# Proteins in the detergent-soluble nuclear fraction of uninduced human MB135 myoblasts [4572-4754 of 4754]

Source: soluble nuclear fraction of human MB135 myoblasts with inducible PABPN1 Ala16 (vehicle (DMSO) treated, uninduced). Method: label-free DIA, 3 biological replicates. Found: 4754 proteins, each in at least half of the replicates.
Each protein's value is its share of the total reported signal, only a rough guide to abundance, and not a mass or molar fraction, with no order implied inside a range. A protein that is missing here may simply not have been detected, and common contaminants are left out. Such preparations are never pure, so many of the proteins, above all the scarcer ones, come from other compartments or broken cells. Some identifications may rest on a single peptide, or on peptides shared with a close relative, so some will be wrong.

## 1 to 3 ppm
Actin-related protein 10 (ACTR10): known location: cytoplasm and cytoskeleton; Adenylosuccinate synthetase isozyme 1 (ADSS1): known location: cytoplasm; A-kinase anchor protein 13 (AKAP13): known location: cytoplasm and cytosol; Delta-aminolevulinic acid dehydratase (ALAD): known location: cytoplasm and cytosol; tRNA endonuclease ANKZF1 (ANKZF1): known location: cytoplasm; E3 ubiquitin-protein ligase ARIH2 (ARIH2): known location: nucleus and cytoplasm; Ankyrin repeat and SOCS box protein 3 (ASB3): known location: cytoplasm; Plasma membrane calcium-transporting ATPase 4 (ATP2B4): known location: cell membrane and cell projection; Beta-1,4-glucuronyltransferase 1 (B4GAT1): known location: Golgi; B-cell receptor-associated protein 29 (BCAP29): known location: endoplasmic reticulum; BEN domain-containing protein 3 (BEND3): known location: nucleus and nucleolus; Baculoviral IAP repeat-containing protein 5 (BIRC5): known location: cytoplasm and nucleus; Bromodomain and PHD finger-containing protein 3 (BRPF3): known location: nucleus; BTB/POZ domain-containing protein 2 (BTBD2/BTBD1): known location: cytoplasm; UPF0489 protein C5orf22 (C5orf22); Calcium/calmodulin-dependent protein kinase type II subunit gamma (CAMK2G): known location: sarcoplasmic reticulum membrane; Cell division cycle-associated protein 3 (CDCA3): known location: cytoplasm and cytosol; Cadherin-11 (CDH11): known location: cell membrane; Centromere protein N (CENPN): known location: nucleus and chromosome; Ceramide transfer protein (CERT1): known location: cytoplasm and Golgi; Inhibitor of nuclear factor kappa-B kinase subunit alpha (CHUK): known location: cytoplasm and nucleus; Bis(monoacylglycero)phosphate synthase CLN5 (CLN5): known location: lysosome and membrane; Clustered mitochondria protein homolog (CLUH): known location: cytoplasm and cytoplasmic granule.
CCR4-NOT transcription complex subunit 6 (CNOT6): known location: cytoplasm and nucleus; CTD small phosphatase-like protein (CTDSPL): known location: nucleus; CUE domain-containing protein 1 (CUEDC1); Ubiquitin carboxyl-terminal hydrolase CYLD (CYLD): known location: cytoplasm and perinuclear region; Protein diaphanous homolog 1 (DIAPH1): known location: cell membrane and cell projection; Protein diaphanous homolog 2 (DIAPH2): known location: cytoplasm and cytosol; Protein diaphanous homolog 3 (DIAPH3): known location: cytoplasm and nucleus; DnaJ homolog subfamily B member 5 (DNAJB5); Dedicator of cytokinesis protein 9 (DOCK9): known location: endomembrane system; Docking protein 1 (DOK1): known location: cytoplasm and nucleus; Protein C-mannosyl-transferase DPY19L3 (DPY19L3): known location: endoplasmic reticulum; Evolutionarily conserved signaling intermediate in Toll pathway, mitochondrial (ECSIT): known location: cytoplasm and nucleus; EH domain-containing protein 3 (EHD3): known location: recycling endosome membrane and cell membrane; EARP and GARP complex-interacting protein 1 (EIPR1): known location: Golgi; ER membrane protein complex subunit 9 (EMC9): known location: endoplasmic reticulum; Echinoderm microtubule-associated protein-like 1 (EML1/EML2): known location: cytoplasm and perinuclear region; Endonuclease G, mitochondrial (ENDOG): known location: mitochondrion; 3'-5' exoribonuclease 1 (ERI1): known location: cytoplasm and nucleus; FHF complex subunit HOOK interacting protein 2A (FHIP2A); GA-binding protein alpha chain (GABPA): known location: nucleus; Cyclin-G-associated kinase (GAK): known location: cytoplasm and perinuclear region; GRIP and coiled-coil domain-containing protein 2 (GCC2): known location: cytoplasm and Golgi; Glomulin (GLMN).
Glycolipid transfer protein (GLTP): known location: cytoplasm; Glucosamine-6-phosphate deaminase 2 (GNPDA2): known location: cytoplasm; G patch domain-containing protein 4 (GPATCH4); G-protein coupled receptor 176 (GPR176): known location: cell membrane; G-protein-signaling modulator 1 (GPSM1): known location: cytoplasm and cytosol; Glutamate receptor 1 (GRIA1): known location: cell membrane and endoplasmic reticulum; Glutathione S-transferase theta-1 (GSTT1): known location: cytoplasm; Intracellular hyaluronan-binding protein 4 (HABP4): known location: nucleus and cytoplasm; Adenosine 5'-monophosphoramidase HINT1 (HINT1): known location: cytoplasm and nucleus; Huntingtin-interacting protein 1-related protein (HIP1R): known location: cytoplasm and perinuclear region; Homeobox protein Hox-D8 (HOXD8/HOXB8/HOXC8): known location: nucleus; HCLS1-binding protein 3 (HS1BP3); Immunoglobulin-binding protein 1 (IGBP1): known location: cytoplasm; Integrin-linked kinase-associated serine/threonine phosphatase 2C (ILKAP): known location: cytoplasm; Inositol polyphosphate-4-phosphatase type I A (INPP4A): known location: early endosome membrane and recycling endosome membrane; Inositol polyphosphate 4-phosphatase type II (INPP4B); KN motif and ankyrin repeat domain-containing protein 1 (KANK1): known location: cytoplasm and cell cortex; Leucine--tRNA ligase, mitochondrial (LARS2): known location: mitochondrion; Lipase maturation factor 1 (LMF1): known location: endoplasmic reticulum; Low-density lipoprotein receptor-related protein 10 (LRP10): known location: membrane and coated pit; eEF1A lysine and N-terminal methyltransferase (METTL13): known location: cytoplasm and nucleus; tRNA N(3)-cytidine methyltransferase METTL2B (METTL2B): known location: cytoplasm; Mitofusin-1 (MFN1): known location: mitochondrion and cytoplasm.
Corrinoid adenosyltransferase MMAB (MMAB): known location: mitochondrion; Large ribosomal subunit protein mL49 (MRPL49): known location: mitochondrion; Methylsterol monooxygenase 1 (MSMO1): known location: endoplasmic reticulum; Metallothionein-2 (MT2A); Myotubularin-related protein 9 (MTMR9): known location: cytoplasm and cell projection; Neurofibromin (NF1): known location: nucleus and nucleolus; Transcriptional repressor NF-X1 (NFX1): known location: nucleus; Neuropilin-2 (NRP2): known location: membrane and secreted; Histone-lysine N-methyltransferase, H3 lysine-36 specific (NSD1): known location: nucleus and chromosome; Cytosolic Fe-S cluster assembly factor NUBP1 (NUBP1): known location: cytoplasm and nucleus; Proteasomal ATPase-associated factor 1 (PAAF1); mRNA (2'-O-methyladenosine-N(6)-)-methyltransferase (PCIF1): known location: nucleus; Phosducin-like protein 3 (PDCL3): known location: cytoplasm and perinuclear region; Myomegalin (PDE4DIP): known location: Golgi and cytoplasm; Peroxisomal biogenesis factor 19 (PEX19): known location: cytoplasm and peroxisome; GPI ethanolamine phosphate transferase 1 (PIGN): known location: endoplasmic reticulum; GPI ethanolamine phosphate transferase 3, catalytic subunit (PIGO): known location: endoplasmic reticulum; Phosphatidylinositol 3-kinase catalytic subunit type 3 (PIK3C3): known location: midbody and late endosome; Phosphoinositide 3-kinase regulatory subunit 4 (PIK3R4): known location: late endosome and cytoplasmic vesicle; Urokinase plasminogen activator surface receptor (PLAUR): known location: cell membrane and cell projection; Polyamine-modulated factor 1 (PMF1): known location: nucleus and chromosome; Ribonuclease P/MRP protein subunit POP5 (POP5): known location: nucleus and nucleolus; Probable inactive peptidyl-prolyl cis-trans isomerase-like 6 (PPIL6).
Inositol hexakisphosphate and diphosphoinositol-pentakisphosphate kinase 2 (PPIP5K2): known location: cytoplasm and cytosol; Mitochondrial ribonuclease P catalytic subunit (PRORP): known location: mitochondrion; Proline-rich protein 11 (PRR11): known location: cytoplasm and nucleus; Pyrroline-5-carboxylate reductase 3 (PYCR3): known location: cytoplasm; Ras-related protein Rap-2c (RAP2C): known location: cytoplasm and recycling endosome membrane; Regulatory factor X-associated protein (RFXAP): known location: nucleus; Serine/threonine-protein kinase RIO2 (RIOK2): known location: cytoplasm; E3 ubiquitin-protein ligase RNF13 (RNF13): known location: endoplasmic reticulum and late endosome membrane; E3 ubiquitin-protein ligase RNF31 (RNF31): known location: cytoplasm; Arginine/serine-rich coiled-coil protein 2 (RSRC2); Sacsin (SACS): known location: cytoplasm; Sentrin-specific protease 5 (SENP5): known location: nucleus and nucleolus; Endophilin-B2 (SH3GLB2/SH3GLB1): known location: cytoplasm; Mitochondrial glutathione transporter SLC25A40 (SLC25A40): known location: mitochondrion; Schlafen family member 13 (SLFN13/SLFN11): known location: cytoplasm; Synapse-associated protein 1 (SYAP1): known location: cytoplasm and perinuclear region; TM2 domain-containing protein 1 (TM2D1): known location: membrane; tRNA (adenine(58)-N(1))-methyltransferase non-catalytic subunit TRM6 (TRMT6): known location: nucleus; Ubiquitin conjugation factor E4 A (UBE4A): known location: cytoplasm; Ubiquitin-like protein 4A (UBL4A): known location: cytoplasm and cytosol; UDP-glucuronic acid decarboxylase 1 (UXS1): known location: Golgi; Vam6/Vps39-like protein (VPS39): known location: cytoplasm and lysosome; Wee1-like protein kinase (WEE1): known location: nucleus.
Protein YIPF4 (YIPF4): known location: Golgi; 3'-5' RNA helicase YTHDC2 (YTHDC2): known location: cytoplasm and perinuclear region; Zinc finger protein 217 (ZNF217): known location: nucleus.

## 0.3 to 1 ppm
Arf-GAP with coiled-coil, ANK repeat and PH domain-containing protein 2 (ACAP2): known location: cell membrane and endosome membrane; Methylthioribulose-1-phosphate dehydratase (APIP): known location: cytoplasm; BCL2/adenovirus E1B 19 kDa protein-interacting protein 3 (BNIP3): known location: mitochondrion; BRCA1-associated protein (BRAP): known location: cytoplasm; Bromodomain and WD repeat-containing protein 1 (BRWD1): known location: cytoplasm and nucleus; Calmodulin-regulated spectrin-associated protein 1 (CAMSAP1): known location: cytoplasm and cytoskeleton; E3 ubiquitin-protein ligase CBL (CBL): known location: cytoplasm and cell membrane; Cyclin-dependent kinase 2-associated protein 1 (CDK2AP1): known location: nucleus and chromosome; Centrosomal protein of 112 kDa (CEP112): known location: cytoplasm and cytoskeleton; Complement factor H (CFH): known location: secreted; Chromodomain-helicase-DNA-binding protein 8 (CHD8): known location: nucleus; Carbohydrate sulfotransferase 3 (CHST3): known location: Golgi; COMM domain-containing protein 3 (COMMD3): known location: cytoplasm and nucleus; DCN1-like protein 5 (DCUN1D5): known location: nucleus and cytoplasm; ATP synthase subunit s, mitochondrial (DMAC2L): known location: mitochondrion; Endoplasmic reticulum-Golgi intermediate compartment protein 2 (ERGIC2): known location: endoplasmic reticulum and Golgi; Exocyst complex component 6B (EXOC6B); Protein FAM210B, mitochondrial (FAM210B): known location: mitochondrion; FAST kinase domain-containing protein 5, mitochondrial (FASTKD5): known location: mitochondrion; F-box/LRR-repeat protein 20 (FBXL20): known location: cytoplasm; UDP-glucose 4-epimerase (GALE); Ribosome-releasing factor 2, mitochondrial (GFM2): known location: mitochondrion; Golgi SNAP receptor complex member 2 (GOSR2): known location: Golgi and endoplasmic reticulum; Gasdermin-A (GSDMA): known location: cytoplasm and perinuclear region; Glutathione S-transferase Mu 3 (GSTM3): known location: cytoplasm; E3 ubiquitin-protein ligase HECTD3 (HECTD3): known location: cytoplasm and perinuclear region; BLOC-2 complex member HPS5 (HPS5): known location: cytoplasm and cytosol.
Isopentenyl-diphosphate Delta-isomerase 1 (IDI1): known location: peroxisome; Integral membrane protein 2B (ITM2B): known location: Golgi and cell membrane; Protein LMBR1L (LMBR1L/LMBR1): known location: cell membrane and endoplasmic reticulum; Macoilin (MACO1): known location: nucleus and cell projection; Adenylyltransferase and sulfurtransferase MOCS3 (MOCS3): known location: cytoplasm and cytosol; Unconventional myosin-VIIb (MYO7B): known location: cytoplasm and cytoskeleton; Unconventional myosin-IXa (MYO9A): known location: membrane and cytoplasm; NF-X1-type zinc finger protein NFXL1 (NFXL1): known location: membrane; Nephrocystin-3 (NPHP3): known location: cell projection and cilium; Protein O-GlcNAcase (OGA): known location: nucleus and cytoplasm; Oxidation resistance protein 1 (OXR1): known location: mitochondrion; Phosphorylase b kinase regulatory subunit alpha, skeletal muscle isoform (PHKA1): known location: cell membrane; E3 ubiquitin-protein ligase Praja-2 (PJA2): known location: cytoplasm and cell membrane; Protein O-linked-mannose beta-1,2-N-acetylglucosaminyltransferase 1 (POMGNT1): known location: Golgi; Rhomboid domain-containing protein 2 (RHBDD2): known location: Golgi; Ribonucleoside-diphosphate reductase subunit M2 B (RRM2B): known location: cytoplasm and nucleus; RUS family member 1 (RUSF1): known location: membrane; Protein SCO2 homolog, mitochondrial (SCO2): known location: mitochondrion; SID1 transmembrane family member 2 (SIDT2): known location: lysosome and cell membrane; U11/U12 small nuclear ribonucleoprotein 35 kDa protein (SNRNP35): known location: nucleus; Polyprenal reductase (SRD5A3): known location: endoplasmic reticulum; Syntaxin-16 (STX16): known location: Golgi and cytoplasm; STAGA complex 65 subunit gamma (SUPT7L): known location: nucleus; Transcription initiation factor TFIID subunit 2 (TAF2): known location: nucleus; Tigger transposable element-derived protein 2 (TIGD2): known location: nucleus; E3 ubiquitin-protein ligase TRIM13 (TRIM13): known location: endoplasmic reticulum; tRNA (guanine(26)-N(2))-dimethyltransferase (TRMT1): known location: mitochondrion and nucleus.
Tuberin (TSC2): known location: lysosome and cytoplasm; tRNA-splicing endonuclease subunit Sen15 (TSEN15): known location: nucleus and nucleolus; Tetraspanin-9 (TSPAN9): known location: membrane; Gamma-tubulin complex component 5 (TUBGCP5): known location: cytoplasm and cytoskeleton; Thioredoxin domain-containing protein 15 (TXNDC15): known location: cell projection and cilium membrane; Ubiquitin/ISG15-conjugating enzyme E2 L6 (UBE2L6); Ubiquitin carboxyl-terminal hydrolase 34 (USP34); Winged helix repair factor 1 (WHR1): known location: nucleus and cytoplasm; Bifunctional 3'-5' exonuclease/ATP-dependent helicase WRN (WRN): known location: nucleus and nucleolus; Protein WWC3 (WWC3): known location: cytoplasm and cytosol; Zinc finger protein 654 (ZNF654): known location: nucleus.